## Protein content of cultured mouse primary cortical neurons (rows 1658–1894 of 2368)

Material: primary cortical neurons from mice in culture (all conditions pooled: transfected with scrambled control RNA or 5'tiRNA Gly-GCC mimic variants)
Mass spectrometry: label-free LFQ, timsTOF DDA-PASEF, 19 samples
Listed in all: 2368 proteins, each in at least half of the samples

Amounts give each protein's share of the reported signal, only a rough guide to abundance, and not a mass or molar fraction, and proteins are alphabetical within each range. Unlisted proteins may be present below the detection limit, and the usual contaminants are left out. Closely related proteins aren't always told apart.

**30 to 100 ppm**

| Symbol | Accession | Description |
| --- | --- | --- |
| Acaa2 | Q8BWT1 | 3-ketoacyl-CoA thiolase, mitochondrial |
| Acot9/Acot10 | Q9R0X4 | Acyl-coenzyme A thioesterase 9, mitochondrial |
| Acox1 | Q9R0H0 | Peroxisomal acyl-coenzyme A oxidase 1 |
| Acp2 | P24638 | Lysosomal acid phosphatase |
| Actn1 | Q7TPR4 | Alpha-actinin-1 |
| Acyp1 | P56376 | Acylphosphatase-1 |
| Adam22 | Q9R1V6 | Disintegrin and metalloproteinase domain-containing protein 22 |
| Adgrl3 | Q80TS3 | Adhesion G protein-coupled receptor L3 |
| Afdn | Q9QZQ1 | Afadin |
| Afg3l2 | Q8JZQ2 | Mitochondrial inner membrane m-AAA protease component AFG3L2 |
| Agap1 | Q8BXK8 | Arf-GAP with GTPase, ANK repeat and PH domain-containing protein 1 |
| Agap2 | Q3UHD9 | Arf-GAP with GTPase, ANK repeat and PH domain-containing protein 2 |
| Agpat3 | Q9D517 | 1-acyl-sn-glycerol-3-phosphate acyltransferase gamma |
| Agpat4 | Q8K4X7 | 1-acyl-sn-glycerol-3-phosphate acyltransferase delta |
| Aifm1 | Q9Z0X1 | Apoptosis-inducing factor 1, mitochondrial |
| Ak3 | Q9WTP7 | GTP:AMP phosphotransferase AK3, mitochondrial |
| Aldh1l1 | Q8R0Y6 | Cytosolic 10-formyltetrahydrofolate dehydrogenase |
| Alyref/Alyref2 | O08583 | THO complex subunit 4 |
| Ankmy2 | Q3TPE9 | Ankyrin repeat and MYND domain-containing protein 2 |
| Ap3m1 | Q9JKC8 | AP-3 complex subunit mu-1 |
| Apoo | Q9DCZ4 | MICOS complex subunit Mic26 |
| Arfgef1 | G3X9K3 | Brefeldin A-inhibited guanine nucleotide-exchange protein 1 |
| Arfgef2 | A2A5R2 | Brefeldin A-inhibited guanine nucleotide-exchange protein 2 |
| Arglu1 | Q3UL36 | Arginine and glutamate-rich protein 1 |
| Arhgef2 | Q60875 | Rho guanine nucleotide exchange factor 2 |
| Arl15 | Q8BGR6 | ADP-ribosylation factor-like protein 15 |
| Arpc5l | Q9D898 | Actin-related protein 2/3 complex subunit 5-like protein |
| Arxes2/Arxes1 | C0HK80 | Adipocyte-related X-chromosome expressed sequence 2 |
| Asl | Q91YI0 | Argininosuccinate lyase |
| Astn1 | Q61137 | Astrotactin-1 |
| Atp2c1 | Q80XR2 | Calcium-transporting ATPase type 2C member 1 |
| Atp6ap1 | Q9R1Q9 | V-type proton ATPase subunit S1 |
| Atxn2 | O70305 | Ataxin-2 |
| Bag6 | Q9Z1R2 | Large proline-rich protein BAG6 |
| Bcl2l13 | P59017 | Bcl-2-like protein 13 |
| Blvra | Q9CY64 | Biliverdin reductase A |
| Btf3 | Q64152 | Transcription factor BTF3 |
| Cacnb1 | Q8R3Z5 | Voltage-dependent L-type calcium channel subunit beta-1 |
| Cad | B2RQC6 | Multifunctional protein CAD |
| Calb1 | P12658 | Calbindin |
| Camk1d | Q8BW96 | Calcium/calmodulin-dependent protein kinase type 1D |
| Capza1 | P47753 | F-actin-capping protein subunit alpha-1 |
| Carm1 | Q9WVG6 | Histone-arginine methyltransferase CARM1 |
| Cc2d1a | Q8K1A6 | Coiled-coil and C2 domain-containing protein 1A |
| Ccar1 | Q8CH18 | Cell division cycle and apoptosis regulator protein 1 |
| Ccdc6 | D3YZP9 | Coiled-coil domain-containing protein 6 |
| Ccdc88a | Q5SNZ0 | Girdin |
| Cdc16 | Q8R349 | Cell division cycle protein 16 homolog |
| Chd4 | Q6PDQ2 | Chromodomain-helicase-DNA-binding protein 4 |
| Chmp3 | Q9CQ10 | Charged multivesicular body protein 3 |
| Chordc1 | Q9D1P4 | Cysteine and histidine-rich domain-containing protein 1 |
| Clip1 | Q922J3 | CAP-Gly domain-containing linker protein 1 |
| Clpp | O88696 | ATP-dependent Clp protease proteolytic subunit, mitochondrial |
| Clptm1 | Q8VBZ3 | Putative lipid scramblase CLPTM1 |
| Cnksr2 | Q80YA9 | Connector enhancer of kinase suppressor of ras 2 |
| Cnn3 | Q9DAW9 | Calponin-3 |
| Cops7b | Q8BV13 | COP9 signalosome complex subunit 7b |
| Copz1 | P61924 | Coatomer subunit zeta-1 |
| Cpne2 | P59108 | Copine-2 |
| Cpsf6 | Q6NVF9 | Cleavage and polyadenylation specificity factor subunit 6 |
| Cstf2 | Q8BIQ5 | Cleavage stimulation factor subunit 2 |
| Cyp46a1 | Q9WVK8 | Cholesterol 24-hydroxylase |
| Cyth2/Cyth1 | P63034 | Cytohesin-2 |
| Ddx46 | Q569Z5 | Probable ATP-dependent RNA helicase DDX46 |
| Dek | Q7TNV0 | Protein DEK |
| Dhx30 | Q99PU8 | ATP-dependent RNA helicase DHX30 |
| Dip2a | Q8BWT5 | Disco-interacting protein 2 homolog A |
| Diras1 | Q91Z61 | GTP-binding protein Di-Ras1 |
| Dnajb1 | Q9QYJ3 | DnaJ homolog subfamily B member 1 |
| Dock3 | Q8CIQ7 | Dedicator of cytokinesis protein 3 |
| Ech1 | O35459 | Delta(3,5)-Delta(2,4)-dienoyl-CoA isomerase, mitochondrial |
| Eif3m | Q99JX4 | Eukaryotic translation initiation factor 3 subunit M |
| Eif5 | P59325 | Eukaryotic translation initiation factor 5 |
| Epdr1 | Q99M71 | Mammalian ependymin-related protein 1 |
| Erc2 | Q6PH08 | ERC protein 2 |
| Ergic3 | Q9CQE7 | Endoplasmic reticulum-Golgi intermediate compartment protein 3 |
| Etfdh | Q921G7 | Electron transfer flavoprotein-ubiquinone oxidoreductase, mitochondrial |
| Exoc2 | Q9D4H1 | Exocyst complex component 2 |
| Exoc5 | Q3TPX4 | Exocyst complex component 5 |
| Fads1 | Q920L1 | Acyl-CoA (8-3)-desaturase |
| Faf1 | P54731 | FAS-associated factor 1 |
| Fam120c | Q8C3F2 | Constitutive coactivator of PPAR-gamma-like protein 2 |
| Fam3c | Q91VU0 | Protein FAM3C |
| Fbxo41 | Q6NS60 | F-box only protein 41 |
| Fnbp1l | Q8K012 | Formin-binding protein 1-like |
| Frmd4a | Q8BIE6 | FERM domain-containing protein 4A |
| Galk1 | Q9R0N0 | Galactokinase |
| Gba1 | P17439 | Lysosomal acid glucosylceramidase |
| Gcn1 | E9PVA8 | Stalled ribosome sensor GCN1 |
| Gde1 | Q9JL56 | Glycerophosphodiester phosphodiesterase 1 |
| Gmds | Q8K0C9 | GDP-mannose 4,6 dehydratase |
| Gna13 | P27601 | Guanine nucleotide-binding protein subunit alpha-13 |
| Gnl1 | P36916 | Guanine nucleotide-binding protein-like 1 |
| Grin1 | P35438 | Glutamate receptor ionotropic, NMDA 1 |
| Grm3 | Q9QYS2 | Metabotropic glutamate receptor 3 |
| Grm7 | Q68ED2 | Metabotropic glutamate receptor 7 |
| Hadha | Q8BMS1 | Trifunctional enzyme subunit alpha, mitochondrial |
| Hadhb | Q99JY0 | Trifunctional enzyme subunit beta, mitochondrial |
| Hdac6 | Q9Z2V5 | Protein deacetylase HDAC6 |
| Hdlbp | Q8VDJ3 | Vigilin |
| Hid1 | Q8R1F6 | Protein HID1 |
| Hip1r | Q9JKY5 | Huntingtin-interacting protein 1-related protein |
| Hnrnpul1 | Q8VDM6 | Heterogeneous nuclear ribonucleoprotein U-like protein 1 |
| Homer1 | Q9Z2Y3 | Homer protein homolog 1 |
| Isoc1 | Q91V64 | Isochorismatase domain-containing protein 1 |
| Itfg1 | Q99KW9 | T-cell immunomodulatory protein |
| Jakmip1 | Q8BVL9 | Janus kinase and microtubule-interacting protein 1 |
| Ktn1 | Q61595 | Kinectin |
| Lamtor2 | Q9JHS3 | Ragulator complex protein LAMTOR2 |
| Lap3 | Q9CPY7 | Cytosol aminopeptidase |
| Larp1 | Q6ZQ58 | La-related protein 1 |
| Lin7a | Q8JZS0 | Protein lin-7 homolog A |
| Lingo1 | Q9D1T0 | Leucine-rich repeat and immunoglobulin-like domain-containing nogo receptor-interacting protein 1 |
| Lman2l | P59481 | VIP36-like protein |
| Lnpk | Q7TQ95 | Endoplasmic reticulum junction formation protein lunapark |
| Lypla1 | P97823 | Acyl-protein thioesterase 1 |
| Lztfl1 | Q9JHQ5 | Leucine zipper transcription factor-like protein 1 |
| Maged1 | Q9QYH6 | Melanoma-associated antigen D1 |
| Mal2 | Q8BI08 | Protein MAL2 |
| Map1s | Q8C052 | Microtubule-associated protein 1S |
| Map2k2 | Q63932 | Dual specificity mitogen-activated protein kinase kinase 2 |
| Map2k4 | P47809 | Dual specificity mitogen-activated protein kinase kinase 4 |
| Mark1 | Q8VHJ5 | Serine/threonine-protein kinase MARK1 |
| Mark2 | Q05512 | Serine/threonine-protein kinase MARK2 |
| Mesd | Q9ERE7 | LRP chaperone MESD |
| Metap2 | O08663 | Methionine aminopeptidase 2 |
| Mical3 | Q8CJ19 | [F-actin]-monooxygenase MICAL3 |
| Mpi | Q924M7 | Mannose-6-phosphate isomerase |
| Mras | O08989 | Ras-related protein M-Ras |
| Mtmr7 | Q9Z2C9 | Phosphatidylinositol-3-phosphate phosphatase MTMR7 |
| Mtmr9 | Q9Z2D0 | Myotubularin-related protein 9 |
| Mtnd5 | P03921 | NADH-ubiquinone oxidoreductase chain 5 |
| Mtx2 | O88441 | Metaxin-2 |
| Mvk | Q9R008 | Mevalonate kinase |
| Mybbp1a | Q7TPV4 | Myb-binding protein 1A |
| Myo1b | P46735 | Unconventional myosin-Ib |
| Nceh1 | Q8BLF1 | Neutral cholesterol ester hydrolase 1 |
| Ndrg2 | Q9QYG0 | Protein NDRG2 |
| Nedd4l | Q8CFI0 | E3 ubiquitin-protein ligase NEDD4-like |
| Ngef | Q8CHT1 | Ephexin-1 |
| Nipsnap3b | Q9CQE1 | Protein NipSnap homolog 3B |
| Nmt1 | O70310 | Glycylpeptide N-tetradecanoyltransferase 1 |
| Nploc4 | P60670 | Nuclear protein localization protein 4 homolog |
| Nudcd3 | Q8R1N4 | NudC domain-containing protein 3 |
| Nudt21 | Q9CQF3 | Cleavage and polyadenylation specificity factor subunit 5 |
| Ociad1 | Q9CRD0 | OCIA domain-containing protein 1 |
| Osbpl8 | B9EJ86 | Oxysterol-binding protein-related protein 8 |
| Oxsr1 | Q6P9R2 | Serine/threonine-protein kinase OSR1 |
| Pcyox1 | Q9CQF9 | Prenylcysteine oxidase 1 |
| Pcyox1l | Q8C7K6 | Prenylcysteine oxidase 1-like |
| Pdcd6 | P12815 | Programmed cell death protein 6 |
| Pdcd6ip | Q9WU78 | Programmed cell death 6-interacting protein |
| Pepd | Q11136 | Xaa-Pro dipeptidase |
| Pfas | Q5SUR0 | Phosphoribosylformylglycinamidine synthase |
| Pfkl | P12382 | ATP-dependent 6-phosphofructokinase, liver type |
| Pgp | Q8CHP8 | Glycerol-3-phosphate phosphatase |
| Pi4ka | E9Q3L2 | Phosphatidylinositol 4-kinase alpha |
| Plpbp | Q9Z2Y8 | Pyridoxal phosphate homeostasis protein |
| Pmpcb | Q9CXT8 | Mitochondrial-processing peptidase subunit beta |
| Ppp1r21 | Q3TDD9 | Protein phosphatase 1 regulatory subunit 21 |
| Psd | Q5DTT2 | PH and SEC7 domain-containing protein 1 |
| Ptgfrn | Q9WV91 | Prostaglandin F2 receptor negative regulator |
| Ptprz1 | B9EKR1 | Receptor-type tyrosine-protein phosphatase zeta |
| Pycr3 | Q9DCC4 | Pyrroline-5-carboxylate reductase 3 |
| Q3UE31 | Q3UE31 | Uncharacterized protein KIAA0930 homolog |
| Qars1 | Q8BML9 | Glutamine--tRNA ligase |
| Rab23 | P35288 | Ras-related protein Rab-23 |
| Rab8a | P55258 | Ras-related protein Rab-8A |
| Rabep1 | O35551 | Rab GTPase-binding effector protein 1 |
| Rabggta | Q9JHK4 | Geranylgeranyl transferase type-2 subunit alpha |
| Ranbp3 | Q9CT10 | Ran-binding protein 3 |
| Rcc2 | Q8BK67 | Protein RCC2 |
| Reep1 | Q8BGH4 | Receptor expression-enhancing protein 1 |
| Rer1 | Q9CQU3 | Protein RER1 |
| Rgma | Q6PCX7 | Repulsive guidance molecule A |
| Ric8a | Q3TIR3 | Chaperone Ric-8A |
| Rims1 | Q99NE5 | Regulating synaptic membrane exocytosis protein 1 |
| Rnf14 | Q9JI90 | E3 ubiquitin-protein ligase RNF14 |
| Rps6ka3 | P18654 | Ribosomal protein S6 kinase alpha-3 |
| Rrbp1 | Q99PL5 | Ribosome-binding protein 1 |
| Scn2a/Scn3a/Scn9a | B1AWN6 | Sodium channel protein type 2 subunit alpha |
| Sdc3 | Q64519 | Syndecan-3 |
| Selenot | P62342 | Thioredoxin reductase-like selenoprotein T |
| Slc1a4 | O35874 | Neutral amino acid transporter A |
| Slc25a20 | Q9Z2Z6 | Mitochondrial carnitine/acylcarnitine carrier protein |
| Slc6a17 | Q8BJI1 | Sodium-dependent neutral amino acid transporter SLC6A17 |
| Smarca5 | Q91ZW3 | SWI/SNF-related matrix-associated actin-dependent regulator of chromatin subfamily A member 5 |
| Smu1 | Q3UKJ7 | WD40 repeat-containing protein SMU1 |
| Snap29 | Q9ERB0 | Synaptosomal-associated protein 29 |
| Snf8 | Q9CZ28 | Vacuolar-sorting protein SNF8 |
| Spock3 | Q8BKV0 | Testican-3 |
| Srp54 | P14576 | Signal recognition particle subunit SRP54 |
| Srprb | P47758 | Signal recognition particle receptor subunit beta |
| Stam | P70297 | Signal transducing adapter molecule 1 |
| Stoml2 | Q99JB2 | Stomatin-like protein 2, mitochondrial |
| Strip1 | Q8C079 | Striatin-interacting protein 1 |
| Strn3 | Q9ERG2 | Striatin-3 |
| Stxbp5 | Q8K400 | Syntaxin-binding protein 5 |
| Sugp2 | Q8CH09 | SURP and G-patch domain-containing protein 2 |
| Sult4a1 | P63046 | Sulfotransferase 4A1 |
| Supt16h | Q920B9 | FACT complex subunit SPT16 |
| Syngap1 | F6SEU4 | Ras/Rap GTPase-activating protein SynGAP |
| Tars3 | Q8BLY2 | Threonine--tRNA ligase 2, cytoplasmic |
| Tbpl1 | P62340 | TATA box-binding protein-like 1 |
| Tcerg1 | Q8CGF7 | Transcription elongation regulator 1 |
| Thrap3 | Q569Z6 | Thyroid hormone receptor-associated protein 3 |
| Timm8b | P62077 | Mitochondrial import inner membrane translocase subunit Tim8 B |
| Tln2 | Q71LX4 | Talin-2 |
| Tmem106b | Q80X71 | Transmembrane protein 106B |
| Tmem33 | Q9CR67 | Transmembrane protein 33 |
| Tmpo | Q61029 | Lamina-associated polypeptide 2, isoforms beta/delta/epsilon/gamma |
| Tomm34 | Q9CYG7 | Mitochondrial import receptor subunit TOM34 |
| Tp53bp1 | P70399 | TP53-binding protein 1 |
| Tsnax | Q9QZE7 | Translin-associated protein X |
| Twf2 | Q9Z0P5 | Twinfilin-2 |
| Ubap2l | Q80X50 | Ubiquitin-associated protein 2-like |
| Ube4b | Q9ES00 | Ubiquitin conjugation factor E4 B |
| Ubl5 | Q9EPV8 | Ubiquitin-like protein 5 |
| Ubqln1 | Q8R317 | Ubiquilin-1 |
| Ufc1 | Q9CR09 | Ubiquitin-fold modifier-conjugating enzyme 1 |
| Unc13a | Q4KUS2 | Protein unc-13 homolog A |
| Usp24 | B1AY13 | Ubiquitin carboxyl-terminal hydrolase 24 |
| Vac14 | Q80WQ2 | Protein VAC14 homolog |
| Vamp4 | O70480 | Vesicle-associated membrane protein 4 |
| Vkorc1l1 | Q6TEK5 | Vitamin K epoxide reductase complex subunit 1-like protein 1 |
| Vps11 | Q91W86 | Vacuolar protein sorting-associated protein 11 homolog |
| Vps16 | Q920Q4 | Vacuolar protein sorting-associated protein 16 homolog |
| Vps25 | Q9CQ80 | Vacuolar protein-sorting-associated protein 25 |
| Vps33a | Q9D2N9 | Vacuolar protein sorting-associated protein 33A |
| Vps4a | Q8VEJ9 | Vacuolar protein sorting-associated protein 4A |
| Vps50 | Q8CI71 | Syndetin |
| Vps53 | Q8CCB4 | Vacuolar protein sorting-associated protein 53 homolog |
| Wdr18 | Q4VBE8 | WD repeat-containing protein 18 |
| Wdr44 | Q6NVE8 | WD repeat-containing protein 44 |
| Wdr48 | Q8BH57 | WD repeat-containing protein 48 |
| Zfr | O88532 | Zinc finger RNA-binding protein |
| Zranb2 | Q9R020 | Zinc finger Ran-binding domain-containing protein 2 |